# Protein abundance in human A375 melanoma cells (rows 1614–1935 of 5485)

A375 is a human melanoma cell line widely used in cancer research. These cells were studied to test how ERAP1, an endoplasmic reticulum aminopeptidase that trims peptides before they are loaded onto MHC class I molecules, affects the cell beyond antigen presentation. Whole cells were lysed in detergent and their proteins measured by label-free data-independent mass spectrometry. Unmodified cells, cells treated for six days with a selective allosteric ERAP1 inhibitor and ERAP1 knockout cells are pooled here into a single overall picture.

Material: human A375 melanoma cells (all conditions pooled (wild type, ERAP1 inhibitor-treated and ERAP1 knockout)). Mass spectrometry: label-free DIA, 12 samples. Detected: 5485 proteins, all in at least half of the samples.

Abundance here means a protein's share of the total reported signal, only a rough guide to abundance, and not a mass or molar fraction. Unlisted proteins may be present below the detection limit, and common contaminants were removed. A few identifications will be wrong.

PDS5B (Sister chromatid cohesion protein PDS5 homolog B): 74 ppm; EIF4G2 (Eukaryotic translation initiation factor 4 gamma 2): 74 ppm; GSTM1 (Glutathione S-transferase Mu 1): 74 ppm; RALA (Ras-related protein Ral-A): 74 ppm; CDK9 (Cyclin-dependent kinase 9): 74 ppm; OGDH (2-oxoglutarate dehydrogenase complex component E1): 74 ppm; MFAP1 (Microfibrillar-associated protein 1): 74 ppm; ZNF706 (Zinc finger protein 706): 74 ppm; SRGAP2 (SLIT-ROBO Rho GTPase-activating protein 2): 74 ppm; SH3KBP1 (SH3 domain-containing kinase-binding protein 1): 74 ppm; DYNLRB1 (Dynein light chain roadblock-type 1): 74 ppm; WDR18 (WD repeat-containing protein 18): 74 ppm; RIMOC1 (RAB7A-interacting MON1-CCZ1 complex subunit 1): 73 ppm; HDHD5 (Haloacid dehalogenase-like hydrolase domain-containing 5): 73 ppm; PML (Protein PML): 73 ppm; PIH1D1 (PIH1 domain-containing protein 1): 73 ppm; HEXA (Beta-hexosaminidase subunit alpha): 73 ppm.
PDCD11 (Protein RRP5 homolog): 73 ppm; RHOT2 (Mitochondrial Rho GTPase 2): 73 ppm; KLC1 (Kinesin light chain 1): 73 ppm; BROX (BRO1 domain-containing protein BROX): 73 ppm; TUBG1 (Tubulin gamma-1 chain): 73 ppm; U2SURP (U2 snRNP-associated SURP motif-containing protein): 73 ppm; MARCKS (Myristoylated alanine-rich C-kinase substrate): 73 ppm; TSG101 (Tumor susceptibility gene 101 protein): 73 ppm; SMC1A (Structural maintenance of chromosomes protein 1A): 73 ppm; IK (Protein Red): 73 ppm; KPNA4 (Importin subunit alpha-3): 72 ppm; PYCR3 (Pyrroline-5-carboxylate reductase 3): 72 ppm; RBM25 (RNA-binding protein 25): 72 ppm; TCERG1 (Transcription elongation regulator 1): 72 ppm; HLA-DQB1 (HLA class II histocompatibility antigen, DQ beta 1 chain): 72 ppm; PWP2 (Periodic tryptophan protein 2 homolog): 72 ppm; INF2 (Inverted formin-2): 72 ppm.
TRMT1L (tRNA (guanine(27)-N(2))-dimethyltransferase): 72 ppm; ITSN2 (Intersectin-2): 72 ppm; FLNB (Filamin-B): 72 ppm; CD70 (CD70 antigen): 72 ppm; UBE2Z (Ubiquitin-conjugating enzyme E2 Z): 72 ppm; AGPS (Alkyldihydroxyacetonephosphate synthase, peroxisomal): 72 ppm; CDK6 (Cyclin-dependent kinase 6): 72 ppm; HMOX2 (Heme oxygenase 2): 72 ppm; SMC4 (Structural maintenance of chromosomes protein 4): 72 ppm; XPO5 (Exportin-5): 72 ppm; AATF (Protein AATF): 72 ppm; PDLIM5 (PDZ and LIM domain protein 5): 71 ppm; TPM2 (Tropomyosin beta chain): 71 ppm; LGALS3 (Galectin-3): 71 ppm; GMFB (Glia maturation factor beta): 71 ppm; PRPF40A (Pre-mRNA-processing factor 40 homolog A): 71 ppm; OGFR (Opioid growth factor receptor): 71 ppm.
CWC15 (Spliceosome-associated protein CWC15 homolog): 71 ppm; OXSR1 (Serine/threonine-protein kinase OSR1): 71 ppm; MRPL16 (Large ribosomal subunit protein uL16m): 71 ppm; NFU1 (NFU1 iron-sulfur cluster scaffold homolog, mitochondrial): 71 ppm, detected in 9 of 12; LEMD3 (Inner nuclear membrane protein Man1): 71 ppm; PAIP1 (Polyadenylate-binding protein-interacting protein 1): 71 ppm; PYGL (Glycogen phosphorylase, liver form): 71 ppm; PEA15 (Astrocytic phosphoprotein PEA-15): 71 ppm; AK4 (Adenylate kinase 4, mitochondrial): 71 ppm; SLC1A4 (Neutral amino acid transporter A): 70 ppm; MGST3 (Glutathione S-transferase 3, mitochondrial): 70 ppm; DDX23 (Probable ATP-dependent RNA helicase DDX23): 70 ppm; UGDH (UDP-glucose 6-dehydrogenase): 70 ppm; SEC31A (Protein transport protein Sec31A): 70 ppm; POLR2E (DNA-directed RNA polymerases I, II, and III subunit RPABC1): 70 ppm; IVD (Isovaleryl-CoA dehydrogenase, mitochondrial): 70 ppm; ARGLU1 (Arginine and glutamate-rich protein 1): 70 ppm.
CCDC86 (Coiled-coil domain-containing protein 86): 70 ppm; PREP (Prolyl endopeptidase): 70 ppm; STAT3 (Signal transducer and activator of transcription 3): 70 ppm; MESD (LRP chaperone MESD): 70 ppm; ATG3 (Ubiquitin-like-conjugating enzyme ATG3): 70 ppm; NOL6 (Nucleolar protein 6): 70 ppm; NDUFS7 (NADH dehydrogenase [ubiquinone] iron-sulfur protein 7, mitochondrial): 70 ppm; ITGB3 (Integrin beta-3): 69 ppm; PRKAG1 (5'-AMP-activated protein kinase subunit gamma-1): 69 ppm; SMARCC1 (SWI/SNF complex subunit SMARCC1): 69 ppm; AKT3 (RAC-gamma serine/threonine-protein kinase): 69 ppm; SENP3 (Sentrin-specific protease 3): 69 ppm; NDUFA9 (NADH dehydrogenase [ubiquinone] 1 alpha subcomplex subunit 9, mitochondrial): 69 ppm; SLC25A10 (Mitochondrial dicarboxylate carrier): 69 ppm; TKFC (Triokinase/FMN cyclase): 69 ppm; NUP50 (Nuclear pore complex protein Nup50): 69 ppm; ECPAS (Proteasome adapter and scaffold protein ECM29): 69 ppm.
PCID2 (PCI domain-containing protein 2): 69 ppm; NDUFAF2 (NADH dehydrogenase [ubiquinone] 1 alpha subcomplex assembly factor 2): 69 ppm; P4HA1 (Prolyl 4-hydroxylase subunit alpha-1): 69 ppm; PRKAR2B (cAMP-dependent protein kinase type II-beta regulatory subunit): 69 ppm; CERS2 (Ceramide synthase 2): 69 ppm; SART1 (U4/U6.U5 tri-snRNP-associated protein 1): 69 ppm; PPP1R12A (Protein phosphatase 1 regulatory subunit 12A): 69 ppm; SKIC8 (Superkiller complex protein 8): 69 ppm; LYPLA2 (Acyl-protein thioesterase 2): 69 ppm; NDUFA11 (NADH dehydrogenase [ubiquinone] 1 alpha subcomplex subunit 11): 69 ppm; UBA3 (NEDD8-activating enzyme E1 catalytic subunit): 68 ppm; PSME4 (Proteasome activator complex subunit 4): 68 ppm; GRWD1 (Glutamate-rich WD repeat-containing protein 1): 68 ppm; NRDC (Nardilysin): 68 ppm; HNRNPLL (Heterogeneous nuclear ribonucleoprotein L-like): 68 ppm; MRPS18B (Small ribosomal subunit protein mS40): 68 ppm; DFFA (DNA fragmentation factor subunit alpha): 68 ppm.
TBL3 (Transducin beta-like protein 3): 68 ppm; BPNT2 (Golgi-resident adenosine 3',5'-bisphosphate 3'-phosphatase): 68 ppm; PDXK (Pyridoxal kinase): 68 ppm; SEC23IP (SEC23-interacting protein): 68 ppm; PRPF31 (U4/U6 small nuclear ribonucleoprotein Prp31): 68 ppm; PELP1 (Proline-, glutamic acid- and leucine-rich protein 1): 67 ppm; LRATD2 (Protein LRATD2): 67 ppm; DPP9 (Dipeptidyl peptidase 9): 67 ppm; ARPC5L (Actin-related protein 2/3 complex subunit 5-like protein): 67 ppm; GLS (Glutaminase kidney isoform, mitochondrial): 67 ppm; IDH3G (Isocitrate dehydrogenase [NAD] subunit gamma, mitochondrial): 67 ppm; TGM2 (Protein-glutamine gamma-glutamyltransferase 2): 67 ppm; NIPSNAP2 (Protein NipSnap homolog 2): 67 ppm; MRPS22 (Small ribosomal subunit protein mS22): 67 ppm; AP3B1 (AP-3 complex subunit beta-1): 67 ppm; RRP15 (RRP15-like protein): 67 ppm; DERA (Deoxyribose-phosphate aldolase): 67 ppm.
RPAP3 (RNA polymerase II-associated protein 3): 67 ppm; NOL7 (U3 small nucleolar RNA-associated protein NOL7): 67 ppm; NTMT1 (N-terminal Xaa-Pro-Lys N-methyltransferase 1): 67 ppm; DNMT1 (DNA (cytosine-5)-methyltransferase 1): 67 ppm; UBLCP1 (Ubiquitin-like domain-containing CTD phosphatase 1): 66 ppm; CSTF3 (Cleavage stimulation factor subunit 3): 66 ppm; PDXDC1 (Pyridoxal-dependent decarboxylase domain-containing protein 1): 66 ppm; PPAN (Suppressor of SWI4 1 homolog): 66 ppm; GHITM (Growth hormone-inducible transmembrane protein): 66 ppm; SNX12 (Sorting nexin-12): 66 ppm; NOMO1 (BOS complex subunit NOMO1): 66 ppm; TXLNA (Alpha-taxilin): 66 ppm; NDUFS5 (NADH dehydrogenase [ubiquinone] iron-sulfur protein 5): 66 ppm; MRPL58 (Large ribosomal subunit protein mL62): 66 ppm; KTI12 (Protein KTI12 homolog): 66 ppm; NDUFC2 (NADH dehydrogenase [ubiquinone] 1 subunit C2): 66 ppm; MMGT1 (ER membrane protein complex subunit 5): 66 ppm.
TIMM44 (Mitochondrial import inner membrane translocase subunit TIM44): 66 ppm; DCTN1 (Dynactin subunit 1): 66 ppm; RAD21 (Double-strand-break repair protein rad21 homolog): 66 ppm; HGS (Hepatocyte growth factor-regulated tyrosine kinase substrate): 66 ppm; SLK (STE20-like serine/threonine-protein kinase): 66 ppm; NOSIP (Nitric oxide synthase-interacting protein): 66 ppm; NDUFS6 (NADH dehydrogenase [ubiquinone] iron-sulfur protein 6, mitochondrial): 66 ppm; RAB21 (Ras-related protein Rab-21): 66 ppm; SCRIB (Protein scribble homolog): 66 ppm; RMDN1 (Regulator of microtubule dynamics protein 1): 65 ppm; RANBP3 (Ran-binding protein 3): 65 ppm; L1RE1 (LINE-1 retrotransposable element ORF1 protein): 65 ppm; OSBP (Oxysterol-binding protein 1): 65 ppm; PPAT (Amidophosphoribosyltransferase): 65 ppm; OSTF1 (Osteoclast-stimulating factor 1): 65 ppm; NCKAP1 (Nck-associated protein 1): 65 ppm; PRKACB (cAMP-dependent protein kinase catalytic subunit beta): 65 ppm.
DAD1 (Dolichyl-diphosphooligosaccharide--protein glycosyltransferase subunit DAD1): 65 ppm; PRKCI (Protein kinase C iota type): 65 ppm; PGRMC2 (Membrane-associated progesterone receptor component 2): 65 ppm; PCYOX1 (Prenylcysteine oxidase 1): 64 ppm; PRKCD (Protein kinase C delta type): 64 ppm; PGRMC1 (Membrane-associated progesterone receptor component 1): 64 ppm; CFL2 (Cofilin-2): 64 ppm; TBL2 (Transducin beta-like protein 2): 64 ppm; PDHX (Pyruvate dehydrogenase protein X component, mitochondrial): 64 ppm; TM9SF2 (Transmembrane 9 superfamily member 2): 64 ppm; TMEM165 (Putative divalent cation/proton antiporter TMEM165): 64 ppm; NDUFS8 (NADH dehydrogenase [ubiquinone] iron-sulfur protein 8, mitochondrial): 64 ppm; TPP2 (Tripeptidyl-peptidase 2): 64 ppm; ARFGAP1 (ADP-ribosylation factor GTPase-activating protein 1): 64 ppm; IGBP1 (Immunoglobulin-binding protein 1): 64 ppm; RDH11 (Retinol dehydrogenase 11): 64 ppm; DDX56 (Probable ATP-dependent RNA helicase DDX56): 64 ppm.
IDE (Insulin-degrading enzyme): 64 ppm; SRC (Proto-oncogene tyrosine-protein kinase Src): 64 ppm; GIPC1 (PDZ domain-containing protein GIPC1): 63 ppm; JPT2 (Jupiter microtubule associated homolog 2): 63 ppm; CTNNB1 (Catenin beta-1): 63 ppm; EXOSC10 (Exosome complex component 10): 63 ppm; THYN1 (Thymocyte nuclear protein 1): 63 ppm; ACSL4 (Long-chain-fatty-acid--CoA ligase 4): 63 ppm; SEC23A (Protein transport protein Sec23A): 63 ppm; RBPJ (Recombining binding protein suppressor of hairless): 63 ppm; CAV1 (Caveolin-1): 63 ppm; PTRH2 (Peptidyl-tRNA hydrolase 2, mitochondrial): 63 ppm; ILKAP (Integrin-linked kinase-associated serine/threonine phosphatase 2C): 63 ppm; UBA5 (Ubiquitin-like modifier-activating enzyme 5): 63 ppm; SRP19 (Signal recognition particle 19 kDa protein): 63 ppm; GSDMD (Gasdermin-D): 63 ppm; OCIAD1 (OCIA domain-containing protein 1): 63 ppm.
GSTM3 (Glutathione S-transferase Mu 3): 63 ppm; TMEM167A (Protein kish-A): 63 ppm; ICAM1 (Intercellular adhesion molecule 1): 63 ppm; GRSF1 (G-rich sequence factor 1): 63 ppm; VPS4A (Vacuolar protein sorting-associated protein 4A): 63 ppm; KRT18 (Keratin, type I cytoskeletal 18): 63 ppm; DCAF13 (DDB1- and CUL4-associated factor 13): 63 ppm; EXOSC9 (Exosome complex component RRP45): 63 ppm; NDUFV2 (NADH dehydrogenase [ubiquinone] flavoprotein 2, mitochondrial): 63 ppm; ARMC1 (Armadillo repeat-containing protein 1): 63 ppm; SPAG7 (Sperm-associated antigen 7): 63 ppm; NT5E (5'-nucleotidase): 63 ppm; MAGED2 (Melanoma-associated antigen D2): 63 ppm; BUD31 (Protein BUD31 homolog): 63 ppm; TSN (Translin): 63 ppm; MAK16 (Protein MAK16 homolog): 62 ppm; NDUFA8 (NADH dehydrogenase [ubiquinone] 1 alpha subcomplex subunit 8): 62 ppm.
DNAJB11 (DnaJ homolog subfamily B member 11): 62 ppm; RTRAF (RNA transcription, translation and transport factor protein): 62 ppm; SEC63 (Translocation protein SEC63 homolog): 62 ppm; HAGH (Hydroxyacylglutathione hydrolase, mitochondrial): 62 ppm; PGLS (6-phosphogluconolactonase): 62 ppm; NDUFB5 (NADH dehydrogenase [ubiquinone] 1 beta subcomplex subunit 5, mitochondrial): 62 ppm; ZYX (Zyxin): 62 ppm; GATAD2A (Transcriptional repressor p66-alpha): 62 ppm; CD47 (Leukocyte surface antigen CD47): 62 ppm; RHOG (Rho-related GTP-binding protein RhoG): 62 ppm; MRPL12 (Large ribosomal subunit protein bL12m): 62 ppm; ARL8B (ADP-ribosylation factor-like protein 8B): 62 ppm; EED (Polycomb protein EED): 62 ppm; MOB1A (MOB kinase activator 1A): 61 ppm; ACOT9 (Acyl-coenzyme A thioesterase 9, mitochondrial): 61 ppm; TOP2A (DNA topoisomerase 2-alpha): 61 ppm; PPIE (Peptidyl-prolyl cis-trans isomerase E): 61 ppm.
MBOAT7 (Membrane-bound acylglycerophosphatidylinositol O-acyltransferase MBOAT7): 61 ppm; FMC1 (Protein FMC1 homolog): 61 ppm; MAPK3 (Mitogen-activated protein kinase 3): 61 ppm; CUL4A (Cullin-4A): 61 ppm; SCPEP1 (Retinoid-inducible serine carboxypeptidase): 61 ppm; PAFAH1B3 (Platelet-activating factor acetylhydrolase IB subunit alpha1): 61 ppm; CLPB (Mitochondrial disaggregase): 61 ppm; DNAJA3 (DnaJ homolog subfamily A member 3, mitochondrial): 61 ppm; SDF2 (Stromal cell-derived factor 2): 61 ppm; DDX42 (ATP-dependent RNA helicase DDX42): 61 ppm; NUP214 (Nuclear pore complex protein Nup214): 61 ppm; RRP1B (Ribosomal RNA processing protein 1 homolog B): 61 ppm; TAPBP (Tapasin): 61 ppm; SEC62 (Translocation protein SEC62): 60 ppm; NOB1 (RNA-binding protein NOB1): 60 ppm; RANBP6 (Ran-binding protein 6): 60 ppm, detected in 11 of 12; SMARCB1 (SWI/SNF-related matrix-associated actin-dependent regulator of chromatin subfamily B member 1): 60 ppm.
NUP88 (Nuclear pore complex protein Nup88): 60 ppm; STX12 (Syntaxin-12): 60 ppm; MDN1 (Midasin): 60 ppm, detected in 11 of 12; CPT2 (Carnitine O-palmitoyltransferase 2, mitochondrial): 60 ppm; RAB35 (Ras-related protein Rab-35): 60 ppm; KPNA1 (Importin subunit alpha-5): 60 ppm; PURB (Transcriptional regulator protein Pur-beta): 60 ppm; MCCC2 (Methylcrotonoyl-CoA carboxylase beta chain, mitochondrial): 60 ppm; MLH1 (DNA mismatch repair protein Mlh1): 60 ppm, detected in 11 of 12; ACAA2 (3-ketoacyl-CoA thiolase, mitochondrial): 60 ppm; MEOX2 (Homeobox protein MOX-2): 59 ppm; PHAX (Phosphorylated adapter RNA export protein): 59 ppm; STK10 (Serine/threonine-protein kinase 10): 59 ppm; CNOT1 (CCR4-NOT transcription complex subunit 1): 59 ppm; LAMTOR3 (Ragulator complex protein LAMTOR3): 59 ppm; HINT2 (Adenosine 5'-monophosphoramidase HINT2): 59 ppm; KPNA3 (Importin subunit alpha-4): 59 ppm.
BCAT2 (Branched-chain-amino-acid aminotransferase, mitochondrial): 59 ppm; SMARCE1 (SWI/SNF-related matrix-associated actin-dependent regulator of chromatin subfamily E member 1): 59 ppm; NCOA5 (Nuclear receptor coactivator 5): 59 ppm; LSM3 (U6 snRNA-associated Sm-like protein LSm3): 59 ppm; TBCE (Tubulin-specific chaperone E): 59 ppm; ISG20 (Interferon-stimulated gene 20 kDa protein): 59 ppm; NUBP2 (Cytosolic Fe-S cluster assembly factor NUBP2): 59 ppm; GBA1 (Lysosomal acid glucosylceramidase): 59 ppm; NCBP2 (Nuclear cap-binding protein subunit 2): 59 ppm; GRN (Progranulin): 59 ppm; ARL1 (ADP-ribosylation factor-like protein 1): 59 ppm; CT45A1 (Cancer/testis antigen family 45 member A1): 59 ppm; CLPX (ATP-dependent clpX-like chaperone, mitochondrial): 59 ppm; UBL5 (Ubiquitin-like protein 5): 59 ppm; SEPTIN8 (Septin-8): 59 ppm; MAGEC2 (Melanoma-associated antigen C2): 59 ppm; EEA1 (Early endosome antigen 1): 59 ppm.
VAPB (Vesicle-associated membrane protein-associated protein B/C): 59 ppm; PBRM1 (Protein polybromo-1): 59 ppm; CUL5 (Cullin-5): 59 ppm; NHERF1 (Na(+)/H(+) exchange regulatory cofactor NHE-RF1): 59 ppm; TMX4 (Thioredoxin-related transmembrane protein 4): 58 ppm; MAD2L1 (Mitotic spindle assembly checkpoint protein MAD2A): 58 ppm; CSK (Tyrosine-protein kinase CSK): 58 ppm; STAT5B (Signal transducer and activator of transcription 5B): 58 ppm; LIN7C (Protein lin-7 homolog C): 58 ppm; DRAP1 (Dr1-associated corepressor): 58 ppm; MRPL15 (Large ribosomal subunit protein uL15m): 58 ppm; EXOSC3 (Exosome complex component RRP40): 58 ppm; SUPT5H (Transcription elongation factor SPT5): 58 ppm; TIGAR (Fructose-2,6-bisphosphatase TIGAR): 58 ppm; MRPL23 (Large ribosomal subunit protein uL23m): 58 ppm; SNX6 (Sorting nexin-6): 58 ppm; ANKRD17 (Ankyrin repeat domain-containing protein 17): 58 ppm.
SNTB1 (Beta-1-syntrophin): 58 ppm; SYNM (Synemin): 58 ppm; AGA (N(4)-(beta-N-acetylglucosaminyl)-L-asparaginase): 58 ppm; SACM1L (Phosphatidylinositol-3-phosphatase SAC1): 57 ppm; PMVK (Phosphomevalonate kinase): 57 ppm; RFC5 (Replication factor C subunit 5): 57 ppm; LANCL1 (Glutathione S-transferase LANCL1): 57 ppm; GYS1 (Glycogen [starch] synthase, muscle): 57 ppm; PPP2R5D (Serine/threonine-protein phosphatase 2A 56 kDa regulatory subunit delta isoform): 57 ppm; POLDIP3 (Polymerase delta-interacting protein 3): 57 ppm; RAB8A (Ras-related protein Rab-8A): 57 ppm; SDHC (Succinate dehydrogenase cytochrome b560 subunit, mitochondrial): 57 ppm; VTA1 (Vacuolar protein sorting-associated protein VTA1 homolog): 57 ppm; SOD2 (Superoxide dismutase [Mn], mitochondrial): 57 ppm; TRA2A (Transformer-2 protein homolog alpha): 57 ppm; BRD4 (Bromodomain-containing protein 4): 57 ppm; UBE2R2 (Ubiquitin-conjugating enzyme E2 R2): 57 ppm.
MRPL3 (Large ribosomal subunit protein uL3m): 56 ppm; ILK (Scaffold protein ILK): 56 ppm; KIF2A (Kinesin-like protein KIF2A): 56 ppm; CARS2 (Probable cysteine--tRNA ligase, mitochondrial): 56 ppm; MRPL45 (Large ribosomal subunit protein mL45): 56 ppm; PHF6 (PHD finger protein 6): 56 ppm; MTX2 (Metaxin-2): 56 ppm; BOP1 (Ribosome biogenesis protein BOP1): 56 ppm; CNDP2 (Cytosolic non-specific dipeptidase): 56 ppm; NDUFS4 (NADH dehydrogenase [ubiquinone] iron-sulfur protein 4, mitochondrial): 56 ppm; COX5B (Cytochrome c oxidase subunit 5B, mitochondrial): 56 ppm; AP2S1 (AP-2 complex subunit sigma): 56 ppm; GPATCH4 (G patch domain-containing protein 4): 56 ppm; MT-ND1 (NADH-ubiquinone oxidoreductase chain 1): 56 ppm; LRRFIP1 (Leucine-rich repeat flightless-interacting protein 1): 56 ppm; PLRG1 (Pleiotropic regulator 1): 56 ppm.